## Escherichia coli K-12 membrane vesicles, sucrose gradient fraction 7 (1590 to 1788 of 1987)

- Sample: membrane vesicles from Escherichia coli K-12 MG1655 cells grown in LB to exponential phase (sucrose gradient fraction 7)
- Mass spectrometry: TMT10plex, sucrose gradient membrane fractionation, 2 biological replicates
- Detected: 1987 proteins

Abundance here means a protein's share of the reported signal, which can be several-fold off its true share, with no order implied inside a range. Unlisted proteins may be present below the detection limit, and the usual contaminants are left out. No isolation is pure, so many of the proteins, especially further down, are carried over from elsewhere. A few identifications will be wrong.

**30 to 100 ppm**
- p-hydroxybenzoic acid efflux pump subunit AaeB (aaeB) | usual location: cell inner membrane
- Anti-bacteriophage protein B (abpB)
- Putative regulator AbrB (abrB) | usual location: cell inner membrane
- Acetyl-coenzyme A synthetase (acs)
- Arginine/agmatine antiporter (adiC) | usual location: cell inner membrane
- Putative oxidoreductase AegA (aegA)
- Lipopolysaccharide core heptose(II)-phosphate phosphatase (ais) | usual location: periplasm
- L-alanine exporter AlaE (alaE) | usual location: cell inner membrane
- Cytochrome bd-II ubiquinol oxidase subunit 1 (appC) | usual location: cell inner membrane
- Arabinose operon regulatory protein (araC) | usual location: cytoplasm
- Arginine repressor (argR) | usual location: cytoplasm
- Undecaprenyl-phosphate 4-deoxy-4-formamido-L-arabinose transferase (arnC) | usual location: cell inner membrane
- Chorismate synthase (aroC)
- HTH-type transcriptional repressor BdcR (bdcR)
- Cytochrome c biogenesis ATP-binding export protein CcmA (ccmA) | usual location: cell inner membrane
- tRNA 5-carboxymethoxyuridine methyltransferase (cmoM)
- NAD-dependent protein deacylase (cobB) | usual location: cytoplasm
- Prophage repressor CohE (cohE)
- Transcriptional regulatory protein CreB (creB) | usual location: cytoplasm
- 3'(2'),5'-bisphosphate nucleotidase CysQ (cysQ) | usual location: cell inner membrane
- 4-hydroxy-tetrahydrodipicolinate reductase (dapB) | usual location: cytoplasm
- Transcriptional regulatory protein DcuR (dcuR) | usual location: cytoplasm
- DnaA initiator-associating protein DiaA (diaA)
- Thiol:disulfide interchange protein DsbC (dsbC) | usual location: periplasm
- tRNA-dihydrouridine synthase B (dusB)
- Iron uptake system component EfeO (efeO) | usual location: periplasm
- Enterobactin exporter EntS (entS) | usual location: cell inner membrane
- L-lysine 2,3-aminomutase (epmB)
- Malonyl CoA-acyl carrier protein transacylase (fabD)
- 3-ketoacyl-CoA thiolase FadA (fadA) | usual location: cytoplasm
- Long-chain acyl-CoA thioesterase FadM (fadM)
- Fe(2+) transport protein A (feoA) | usual location: cytoplasm
- Ferric enterobactin-binding periplasmic protein FepB (fepB) | usual location: periplasm
- Ferric enterobactin transport system permease protein FepD (fepD) | usual location: cell inner membrane
- Iron(3+)-hydroxamate import system permease protein FhuB (fhuB) | usual location: cell inner membrane
- Outer membrane usher protein FimD (fimD) | usual location: cell outer membrane
- FKBP-type 22 kDa peptidyl-prolyl cis-trans isomerase (fklB) | usual location: cytoplasm and periplasm
- S-formylglutathione hydrolase FrmB (frmB)
- Cell division protein FtsB (ftsB) | usual location: cell inner membrane
- Fumarate hydratase class I, aerobic (fumA)
- Fumarase D (fumD)
- Succinate-semialdehyde dehydrogenase [NADP(+)] GabD (gabD)
- 4-aminobutyrate aminotransferase GabT (gabT)
- Transcriptional regulator GadE (gadE)
- 5-keto-4-deoxy-D-glucarate aldolase (garL)
- NADP-specific glutamate dehydrogenase (gdhA)
- Glc operon transcriptional activator (glcC)
- Glutamyl-Q tRNA(Asp) synthetase (gluQ)
- L-glyceraldehyde 3-phosphate reductase (gpr)
- Transcription elongation factor GreA (greA)
- Glutathione synthetase (gshB)
- Glutathione S-transferase GstA (gstA) | usual location: cytoplasm
- Glutathione S-transferase GstB (gstB)
- Glucitol operon activator protein (gutM)
- Arabinose 5-phosphate isomerase GutQ (gutQ)
- Probable 3-phenylpropionic acid transporter (hcaT) | usual location: cell inner membrane
- Hydroxylamine reductase (hcp) | usual location: cytoplasm
- Delta-aminolevulinic acid dehydratase (hemB)
- Flavohemoprotein (hmp) | usual location: cytoplasm
- Heat shock protein 15 (hslR)
- Small heat shock protein IbpB (ibpB) | usual location: cytoplasm
- Branched-chain-amino-acid aminotransferase (ilvE)
- Acetolactate synthase isozyme 3 large subunit (ilvI)
- Acetolactate synthase isozyme 1 small subunit (ilvN)
- HTH-type transcriptional regulator IlvY (ilvY) | usual location: cytoplasm
- KDP operon transcriptional regulatory protein KdpE (kdpE) | usual location: cytoplasm
- Glutathione-regulated potassium-efflux system ancillary protein KefG (kefG) | usual location: cell inner membrane
- Beta-galactosidase (lacZ)
- Lipophilic envelope-spanning tunnel protein A (letA) | usual location: cell inner membrane
- Leucine efflux protein (leuE) | usual location: cell inner membrane
- LexA repressor (lexA)
- Probable HTH-type transcriptional regulator LgoR (lgoR)
- Cell death peptidase (lit) | usual location: cell membrane
- Acyl-[acyl-carrier-protein]--UDP-N-acetylglucosamine O-acyltransferase (lpxA) | usual location: cytoplasm
- Lipid A biosynthesis palmitoleoyltransferase (lpxP) | usual location: cell inner membrane
- Autoinducer 2 import system permease protein LsrD (lsrD) | usual location: cell inner membrane
- UPF0056 inner membrane protein MarC (marC) | usual location: cell inner membrane
- Macrodomain Ter protein (matP) | usual location: cytoplasm
- Multidrug transporter MdfA (mdfA) | usual location: cell inner membrane
- Peptidoglycan L,D-endopeptidase MepK (mepK)
- Intermembrane phospholipid transport system binding protein MlaB (mlaB) | usual location: cytoplasm
- Membrane-bound lytic murein transglycosylase F (mltF) | usual location: cell outer membrane
- Cyclic pyranopterin monophosphate synthase (moaC)
- Mannitol-1-phosphate 5-dehydrogenase (mtlD)
- UDP-N-acetylenolpyruvoylglucosamine reductase (murB) | usual location: cytoplasm
- N-acetylneuraminate epimerase (nanM) | usual location: periplasm
- 2,7-anhydro-N-acetylneuraminate hydratase (nanY)
- Ferredoxin-type protein NapG (napG) | usual location: periplasm
- Nitrate/nitrite response regulator protein NarP (narP)
- Endonuclease 4 (nfo)
- Fe/S biogenesis protein NfuA (nfuA)
- Cyclic di-GMP phosphodiesterase PdeR (pdeR)
- 4-hydroxythreonine-4-phosphate dehydrogenase (pdxA) | usual location: cytoplasm
- Peptidase T (pepT) | usual location: cytoplasm
- Poly-beta-1,6-N-acetyl-D-glucosamine export protein (pgaA) | usual location: cell outer membrane
- Probable glycerol-3-phosphate acyltransferase (plsY) | usual location: cell inner membrane
- Nicotinamide riboside transporter PnuC (pnuC) | usual location: cell inner membrane
- Spermidine/putrescine-binding periplasmic protein (potD) | usual location: periplasm
- Putrescine transport ATP-binding protein PotG (potG) | usual location: cell inner membrane
- Peptidyl-prolyl cis-trans isomerase C (ppiC) | usual location: cytoplasm
- Glycine betaine/proline betaine transport system permease protein ProW (proW) | usual location: cell inner membrane
- Phosphate transport system permease protein PstC (pstC) | usual location: cell inner membrane
- Multiphosphoryl transfer protein 2 (ptsA) | usual location: cytoplasm
- Quinone oxidoreductase 1 (qorA)
- Uncharacterized protein RclB (rclB) | usual location: periplasm
- ATP-dependent DNA helicase RecG (recG)
- Protein RecT (recT)
- Transcription antitermination protein RfaH (rfaH)
- 2-iminobutanoate/2-iminopropanoate deaminase (ridA) | usual location: cytoplasm
- Ribosomal protein bS6--L-glutamate ligase (rimK)
- Ribosome maturation factor RimM (rimM) | usual location: cytoplasm
- 23S rRNA (guanosine-2'-O-)-methyltransferase RlmB (rlmB) | usual location: cytoplasm
- Ribosomal RNA large subunit methyltransferase M (rlmM) | usual location: cytoplasm
- Ribosomal large subunit pseudouridine synthase D (rluD) | usual location: cytoplasm
- Ribonuclease G (rng) | usual location: cytoplasm and cell inner membrane
- Anti-sigma-E factor RseA (rseA) | usual location: cell inner membrane
- Ribosomal RNA small subunit methyltransferase B (rsmB) | usual location: cytoplasm
- NTE family protein RssA (rssA)
- Ion-translocating oxidoreductase complex subunit A (rsxA) | usual location: cell inner membrane
- Ion-translocating oxidoreductase complex subunit D (rsxD) | usual location: cell inner membrane
- Holliday junction branch migration complex subunit RuvA (ruvA) | usual location: cytoplasm
- Nuclease SbcCD subunit D (sbcD)
- Superinfection exclusion protein B (sieB) | usual location: cell inner membrane
- Probable DNA endonuclease SmrA (smrA)
- Ribosome rescue factor SmrB (smrB)
- Protein Syd (syd) | usual location: cell inner membrane
- Protein tas (tas)
- L-cystine-binding protein TcyJ (tcyJ) | usual location: periplasm
- Putative reactive intermediate deaminase TdcF (tdcF)
- Acyl-CoA thioesterase 2 (tesB)
- Hydroxymethylpyrimidine/phosphomethylpyrimidine kinase (thiD)
- tRNA(Ile)-lysidine synthase (tilS) | usual location: cytoplasm
- Sensor protein TorS (torS) | usual location: cell inner membrane
- Trk system potassium uptake protein TrkG (trkG) | usual location: cell inner membrane
- tRNA (guanine-N(7)-)-methyltransferase (trmB)
- Tryptophan synthase alpha chain (trpA)
- tRNA pseudouridine synthase A (truA)
- tRNA pseudouridine synthase B (truB)
- tRNA pseudouridine synthase D (truD)
- Thioredoxin reductase (trxB) | usual location: cytoplasm
- tRNA threonylcarbamoyladenosine biosynthesis protein TsaE (tsaE) | usual location: cytoplasm
- DNA replication terminus site-binding protein (tus) | usual location: cytoplasm
- 2-octaprenyl-6-methoxyphenol hydroxylase (ubiH) | usual location: cytoplasm
- Transcriptional regulatory protein UhpA (uhpA) | usual location: cytoplasm
- USG-1 protein (usg)
- Mannonate dehydratase (uxuA)
- Exodeoxyribonuclease 7 small subunit (xseB) | usual location: cytoplasm
- Uncharacterized transporter YaaJ (yaaJ) | usual location: cell inner membrane
- Putative glutamine amidotransferase YafJ (yafJ)
- Uncharacterized protein YafS (yafS)
- Putative 2-dehydro-3-deoxy-D-gluconate aldolase YagE (yagE) | usual location: cytoplasm
- D-xylonate dehydratase YagF (yagF)
- Putative glycoside/cation symporter YagG (yagG) | usual location: cell inner membrane
- Putative HNH nuclease YajD (yajD)
- Uncharacterized protein YbhM (ybhM) | usual location: cell membrane
- Uncharacterized protein YbjD (ybjD)
- UPF0702 transmembrane protein YcaP (ycaP) | usual location: cell membrane
- Large ribosomal RNA subunit accumulation protein YceD (yceD)
- Putative oxidoreductase YceM (yceM)
- Uncharacterized metal-dependent hydrolase YcfH (ycfH)
- Protein YdcF (ydcF)
- Inner membrane ABC transporter ATP-binding protein YddA (yddA) | usual location: cell inner membrane
- Uncharacterized MFS-type transporter YdeE (ydeE) | usual location: cell inner membrane
- Anaerobic sulfatase-maturating enzyme homolog YdeM (ydeM)
- Uncharacterized protein YdfO (ydfO)
- Inner membrane protein YdgK (ydgK) | usual location: cell inner membrane
- Uncharacterized HTH-type transcriptional regulator YdjF (ydjF)
- Inner membrane protein YebZ (yebZ) | usual location: cell inner membrane
- Probable transcriptional regulatory protein YeeN (yeeN) | usual location: cytoplasm
- Inner membrane protein YeeR (yeeR) | usual location: cell inner membrane
- Uncharacterized protein YehS (yehS)
- Glycine betaine uptake system ATP-binding protein YehX (yehX)
- Glycine betaine uptake system permease protein YehY (yehY) | usual location: cell inner membrane
- Elongation factor P-like protein (yeiP)
- UPF0304 protein YfbU (yfbU)
- Uncharacterized protein YffS (yffS)
- Uncharacterized HTH-type transcriptional regulator YfiE (yfiE)
- Disulfide-bond oxidoreductase YghU (yghU)
- Inner membrane protein YgjV (ygjV) | usual location: cell inner membrane
- Putative transferase YhbX (yhbX) | usual location: cell inner membrane
- Uncharacterized protein YhhA (yhhA)
- Quercetin 2,3-dioxygenase (yhhW)
- Uncharacterized HTH-type transcriptional regulator YieP (yieP)
- 5-amino-6-(5-phospho-D-ribitylamino)uracil phosphatase YigB (yigB)
- Medium/long-chain acyl-CoA thioesterase YigI (yigI) | usual location: cytoplasm
- Pyridoxal phosphate phosphatase YigL (yigL)
- Uncharacterized protein YihF (yihF)
- Der GTPase-activating protein YihI (yihI)
- Alpha-D-glucose 1-phosphate phosphatase YihX (yihX)
- Uncharacterized HTH-type transcriptional regulator YjhI (yjhI)
- Uncharacterized protein YjiK (yjiK) | usual location: cell membrane
- Protein YmiA (ymiA) | usual location: cell inner membrane
- Voltage-dependent anion channel-forming protein YneE (yneE) | usual location: cell membrane
- Inner membrane transport protein YnfM (ynfM) | usual location: cell inner membrane
- Uncharacterized ABC transporter ATP-binding protein YnjD (ynjD)
- Uncharacterized oxidoreductase YohF (yohF)
- Inner membrane protein YpjD (ypjD) | usual location: cell inner membrane
- Uncharacterized protein YqeJ (yqeJ) | usual location: membrane
- Inner membrane protein YqjF (yqjF) | usual location: cell inner membrane